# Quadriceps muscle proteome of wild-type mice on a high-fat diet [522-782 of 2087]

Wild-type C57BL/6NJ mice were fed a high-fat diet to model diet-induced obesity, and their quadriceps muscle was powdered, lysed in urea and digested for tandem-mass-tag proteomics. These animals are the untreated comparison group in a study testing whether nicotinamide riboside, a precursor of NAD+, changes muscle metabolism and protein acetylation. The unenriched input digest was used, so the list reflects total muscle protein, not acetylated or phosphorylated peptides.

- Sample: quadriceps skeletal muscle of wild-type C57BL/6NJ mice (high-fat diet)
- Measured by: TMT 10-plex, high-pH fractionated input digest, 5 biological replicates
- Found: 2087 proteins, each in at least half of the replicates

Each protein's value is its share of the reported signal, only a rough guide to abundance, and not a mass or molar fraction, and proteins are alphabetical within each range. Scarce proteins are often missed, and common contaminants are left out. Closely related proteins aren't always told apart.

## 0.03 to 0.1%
- 4930590J08Rik Uncharacterized protein C3orf20 homolog
- Adh1 Alcohol dehydrogenase 1
- Atp5mg ATP synthase F(0) complex subunit g, mitochondrial
- Cct4 T-complex protein 1 subunit delta
- Cct5 T-complex protein 1 subunit epsilon
- Ddb1 DNA damage-binding protein 1
- Gspt1 Eukaryotic peptide chain release factor GTP-binding subunit ERF3A
- Hspb8 Heat shock protein beta-8
- Ndufs6 NADH dehydrogenase [ubiquinone] iron-sulfur protein 6, mitochondrial
- Pdcd6ip Programmed cell death 6-interacting protein
- Ppid Peptidyl-prolyl cis-trans isomerase D
- Pura Transcriptional activator protein Pur-alpha
- Rpl17 Large ribosomal subunit protein uL22
- Rpl21 Large ribosomal subunit protein eL21
- Rps10 40S ribosomal protein S10
- Rps23 Small ribosomal subunit protein uS12
- Serpinc1 Antithrombin-III
- Txn Thioredoxin

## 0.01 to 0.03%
- Aamdc Mth938 domain-containing protein
- Abce1 ATP-binding cassette sub-family E member 1
- Abhd11 sn-1-specific diacylglycerol lipase ABHD11
- Acad12 Acyl-Coenzyme A dehydrogenase family, member 12
- Aco1 Cytoplasmic aconitate hydratase
- Acsl3 Fatty acid CoA ligase Acsl3
- Acta2 Actin, aortic smooth muscle
- Actb Actin, cytoplasmic 1
- Actn4 Alpha-actinin-4
- Adk Adenosine kinase
- Afg3l2 Mitochondrial inner membrane m-AAA protease component AFG3L2
- Aimp1 Aminoacyl tRNA synthase complex-interacting multifunctional protein 1
- Aimp2 Aminoacyl tRNA synthase complex-interacting multifunctional protein 2
- Ak4 Adenylate kinase 4, mitochondrial
- Akr1a1 Aldo-keto reductase family 1 member A1
- Akr7a2 Aflatoxin B1 aldehyde reductase member 2
- Aldh7a1 Alpha-aminoadipic semialdehyde dehydrogenase
- Ankrd2 Ankyrin repeat domain-containing protein 2
- Anxa4 Annexin
- Anxa7 Annexin A7
- Aoc3 Amine oxidase [copper-containing] 3
- Apoh Beta-2-glycoprotein 1
- Apool MICOS complex subunit Mic27
- Art3 Ecto-ADP-ribosyltransferase 3
- Atic Bifunctional purine biosynthesis protein ATIC
- Atp1a1 Sodium/potassium-transporting ATPase subunit alpha-1
- Atp1b1 Sodium/potassium-transporting ATPase subunit beta-1
- Banf1 Barrier-to-autointegration factor
- Bcap31 B-cell receptor-associated protein 31
- Bcl2l13 Bcl-2-like protein 13
- Bdh1 D-beta-hydroxybutyrate dehydrogenase, mitochondrial
- Bpnt1 3'(2'),5'-bisphosphate nucleotidase 1
- Cald1 Caldesmon 1
- Camk2b Calcium/calmodulin-dependent protein kinase type II subunit beta
- Canx Calnexin
- Capn2 Calpain-2 catalytic subunit
- Capn3 Calpain-3
- Carnmt1 Carnosine N-methyltransferase
- Cat Catalase
- Cavin2 Caveolae-associated protein 2
- Cdc42 Cell division control protein 42 homolog
- Cdnf Cerebral dopamine neurotrophic factor
- Cdv3 Protein CDV3
- Ces1c Carboxylesterase 1C
- Cmpk1 UMP-CMP kinase
- Cnbp CCHC-type zinc finger nucleic acid binding protein
- Cndp2 Cytosolic non-specific dipeptidase
- Col4a2 Collagen alpha-2(IV) chain
- Comt Catechol O-methyltransferase
- Cops4 COP9 signalosome complex subunit 4
- Coq10a Coenzyme Q10A
- Csde1 Cold shock domain-containing protein E1
- Ctsb Cathepsin B
- Cul5 Cullin-5
- Cuta Protein CutA
- Cyb5r3 NADH-cytochrome b5 reductase 3
- Dctn1 Dynactin subunit 1
- Ddost Dolichyl-diphosphooligosaccharide--protein glycosyltransferase 48 kDa subunit
- Ddt D-dopachrome decarboxylase
- Ddx1 ATP-dependent RNA helicase DDX1
- Dhdh Trans-1,2-dihydrobenzene-1,2-diol dehydrogenase
- Dpysl2 Dihydropyrimidinase-related protein 2
- Dstn Destrin
- Dtna Dystrobrevin
- Dusp3 Dual specificity protein phosphatase
- Eef1b Elongation factor 1-beta
- Eif1 Eukaryotic translation initiation factor 1
- Eif2a Eukaryotic translation initiation factor 2A
- Eif3a Eukaryotic translation initiation factor 3 subunit A
- Eif3j2 Eukaryotic translation initiation factor 3 subunit J-B
- Eif4a1 Eukaryotic initiation factor 4A-I
- Eif4b Eukaryotic translation initiation factor 4B
- Eif5 Eukaryotic translation initiation factor 5
- Eml1 Echinoderm microtubule-associated protein-like 1
- Eml2 Echinoderm microtubule-associated protein-like 2
- Farsb Phenylalanine--tRNA ligase beta subunit
- Fgb Fibrinogen beta chain
- Fgg Fibrinogen gamma chain
- Fundc2 FUN14 domain-containing protein 2
- Gcdh Glutaryl-CoA dehydrogenase, mitochondrial
- Gfm1 Elongation factor G, mitochondrial
- Glod4 Glyoxalase domain-containing protein 4
- Glrx Glutaredoxin-1
- Glrx3 Glutaredoxin-3
- Gphn Molybdopterin molybdenumtransferase
- Gpx4 Phospholipid hydroperoxide glutathione peroxidase GPX4
- Gstm5 Glutathione S-transferase Mu 5
- Gsto1 Glutathione S-transferase omega-1
- Hagh Hydroxyacylglutathione hydrolase, mitochondrial
- Hnrnpa2b1 Heterogeneous nuclear ribonucleoproteins A2/B1
- Hnrnpa3 Heterogeneous nuclear ribonucleoprotein A3
- Hnrnpab Heterogeneous nuclear ribonucleoprotein A/B
- Hnrnpm Heterogeneous nuclear ribonucleoprotein M
- Hnrnpu Heterogeneous nuclear ribonucleoprotein U
- Hsph1 Heat shock protein 105 kDa
- Iars1 Isoleucine--tRNA ligase, cytoplasmic
- Ide Insulin-degrading enzyme
- Igkc Immunoglobulin kappa constant
- Ilk Scaffold protein ILK
- Itih1 Inter-alpha-trypsin inhibitor heavy chain H1
- Kars Lysine--tRNA ligase
- Kbtbd5 Kelch-like protein 40
- Klhl31 Kelch-like protein 31
- Ktn1 Kinectin
- Lactb Serine beta-lactamase-like protein LACTB, mitochondrial
- Lama4 Laminin subunit alpha-4
- Lcmt1 Leucine carboxyl methyltransferase 1
- Lmnb1 Lamin-B1
- LOC100048855 Immunoglobulin heavy constant gamma 2C
- Lrrc20 Leucine-rich repeat-containing protein 20
- Lrrc59 Leucine-rich repeat-containing protein 59
- Maob Amine oxidase [flavin-containing] B
- Map2k3 Dual specificity mitogen-activated protein kinase kinase 3
- Mapk12 Mitogen-activated protein kinase 12
- Mat2a S-adenosylmethionine synthase isoform type-2
- Mccc1 Methylcrotonoyl-CoA carboxylase subunit alpha, mitochondrial
- Me3 NADP-dependent malic enzyme, mitochondrial
- Metap2 Methionine aminopeptidase 2
- Micos13 MICOS complex subunit MIC13
- Mif Macrophage migration inhibitory factor
- Mlec Malectin
- Mlip Muscular LMNA-interacting protein
- Mpz Myelin protein P0
- Mtnd4 NADH-ubiquinone oxidoreductase chain 4
- Myl2 Myosin regulatory light chain 2, ventricular/cardiac muscle isoform
- Naxe NAD(P)H-hydrate epimerase
- Ndufa11 NADH dehydrogenase [ubiquinone] 1 alpha subcomplex subunit 11
- Ndufa12 NADH dehydrogenase [ubiquinone] 1 alpha subcomplex subunit 12
- Ndufb1 NADH dehydrogenase [ubiquinone] 1 beta subcomplex subunit 1
- Ndufb3 NADH dehydrogenase [ubiquinone] 1 beta subcomplex subunit 3
- Ndufb4 NADH dehydrogenase [ubiquinone] 1 beta subcomplex subunit 4
- Ndufb7 NADH dehydrogenase [ubiquinone] 1 beta subcomplex subunit 7
- Ndufc2 NADH dehydrogenase [ubiquinone] 1 subunit C2
- Npm1 Nucleophosmin
- Nqo1 NAD(P)H dehydrogenase [quinone] 1
- Nqo2 Ribosyldihydronicotinamide dehydrogenase [quinone]
- Nutf2 Nuclear transport factor 2
- Ogt UDP-N-acetylglucosamine--peptide N-acetylglucosaminyltransferase 110 kDa subunit
- Opa1 Dynamin-like GTPase OPA1, mitochondrial
- Osbp Oxysterol-binding protein 1
- Pa2g4 Proliferation-associated protein 2G4
- Pabpc4 Polyadenylate-binding protein
- Pacsin3 Protein kinase C and casein kinase II substrate protein 3
- Pcbp1 Poly(rC)-binding protein 1
- Pccb Propionyl-CoA carboxylase beta chain, mitochondrial
- Pdcd5 Programmed cell death protein 5
- Pdk2 [Pyruvate dehydrogenase (acetyl-transferring)] kinase isozyme 2, mitochondrial
- Pdlim7 PDZ and LIM domain protein 7
- Pgd 6-phosphogluconate dehydrogenase, decarboxylating
- Pgls 6-phosphogluconolactonase
- Pgp Glycerol-3-phosphate phosphatase
- Plg Plasminogen
- Plpbp Pyridoxal phosphate homeostasis protein
- Ppif Peptidyl-prolyl cis-trans isomerase F, mitochondrial
- Ppp1r7 Protein phosphatase 1 regulatory subunit 7
- Ppp2r2a Serine/threonine-protein phosphatase 2A 55 kDa regulatory subunit B alpha isoform
- Prkaca cAMP-dependent protein kinase catalytic subunit alpha
- Prx Periaxin
- Prxl2b Prostamide/prostaglandin F synthase
- Psma1 Proteasome subunit alpha type-1
- Psma3 Proteasome subunit alpha type-3
- Psma4 Proteasome subunit alpha type-4
- Psmb1 Proteasome subunit beta type-1
- Psmb5 Proteasome subunit beta type-5
- Psmc4 26S proteasome regulatory subunit 6B
- Psmd3 26S proteasome non-ATPase regulatory subunit 3
- Psmd7 26S proteasome non-ATPase regulatory subunit 7
- Rab7a Ras-related protein Rab-7a
- Ran GTP-binding nuclear protein Ran
- Rars1 Arginine--tRNA ligase, cytoplasmic
- Reep5 Receptor expression-enhancing protein
- Rhoa Transforming protein RhoA
- Rmdn1 Regulator of microtubule dynamics protein 1
- Rpl10 Large ribosomal subunit protein uL16
- Rpl10a Ribosomal protein
- Rpl11 Large ribosomal subunit protein uL5
- Rpl13 Large ribosomal subunit protein eL13
- Rpl15 Large ribosomal subunit protein eL15
- Rpl18 Large ribosomal subunit protein eL18
- Rpl22 Large ribosomal subunit protein eL22
- Rpl23a Large ribosomal subunit protein uL23
- Rpl27 Large ribosomal subunit protein eL27
- Rpl27a Large ribosomal subunit protein uL15
- Rpl28 Large ribosomal subunit protein eL28
- Rpl29 Large ribosomal subunit protein eL29
- Rpl35 Large ribosomal subunit protein uL29
- Rpl36a-ps1 Ribosomal protein L36A, pseudogene 1
- Rpl37a Large ribosomal subunit protein eL43
- Rplp1 Large ribosomal subunit protein P1
- Rplp2 Large ribosomal subunit protein P2
- Rps17 Small ribosomal subunit protein eS17
- Rps18 Small ribosomal subunit protein uS13
- Rps25 40S ribosomal protein S25
- Rps27a Ubiquitin-ribosomal protein eS31 fusion protein
- Rps3 Small ribosomal subunit protein uS3
- Rps8 Small ribosomal subunit protein eS8
- Rsu1 Ras suppressor protein 1
- Rtcb RNA-splicing ligase RtcB homolog
- Selenbp1 Methanethiol oxidase
- Serpina1a Alpha-1-antitrypsin 1-1
- Serpina1b Alpha-1-antitrypsin 1-2
- Serpinh1 Serpin H1
- Sgca Alpha-sarcoglycan
- Sgcb Beta-sarcoglycan
- Sgcd Delta-sarcoglycan
- Slc25a5 ADP/ATP translocase 2
- Slc2a4 Solute carrier family 2, facilitated glucose transporter member 4
- Sms Spermine synthase
- Snx3 Sorting nexin-3
- Sptbn1 Spectrin beta chain, non-erythrocytic 1
- Srpra Signal recognition particle receptor subunit alpha
- St13 Hsc70-interacting protein
- Strap Serine-threonine kinase receptor-associated protein
- Suox Sulfite oxidase, mitochondrial
- Svil Supervillin
- Synpo Synaptopodin
- Taco1 Translational activator of cytochrome c oxidase 1
- Tagln Transgelin
- Tardbp TAR DNA binding protein
- Tcap Telethonin
- Tcp1 T-complex protein 1 subunit alpha
- Tfam Transcription factor A, mitochondrial
- Tgfbi Transforming growth factor-beta-induced protein ig-h3
- Tgm2 Protein-glutamine gamma-glutamyltransferase 2
- Timm44 Mitochondrial import inner membrane translocase subunit TIM44
- Tmem38a Trimeric intracellular cation channel type A
- Tmem43 Transmembrane protein 43
- Tmsb4x Thymosin beta-4
- Tnni1 Troponin I, slow skeletal muscle
- Tns1 Tensin 1
- Tnxb Tenascin XB
- Trap1 Heat shock protein 75 kDa, mitochondrial
- Tst Thiosulfate sulfurtransferase
- Tuba8 Tubulin alpha-8 chain
- Tubb4b Tubulin beta-4B chain
- Ube2l3 Ubiquitin-conjugating enzyme E2 L3
- Ube2m NEDD8-conjugating enzyme Ubc12
- Ubr4 E3 ubiquitin-protein ligase UBR4
- Uchl3 Ubiquitin carboxyl-terminal hydrolase isozyme L3
- Uggt1 UDP-glucose:glycoprotein glucosyltransferase 1
- Vars1 Valine--tRNA ligase
- Vps35 Vacuolar protein sorting-associated protein 35
- Xirp1 Xin actin-binding repeat-containing protein 1